## Felis catus APOM (Apolipoprotein M)

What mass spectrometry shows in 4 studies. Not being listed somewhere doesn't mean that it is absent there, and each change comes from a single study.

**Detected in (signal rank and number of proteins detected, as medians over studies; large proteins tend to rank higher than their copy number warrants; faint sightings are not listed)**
- blood serum; no. 73 of 860 (2 studies, 52 to 94)
- connective tissue; no. 220 of 1800 (1 study)
- renal medulla; no. 1600 of 2400 (1 study)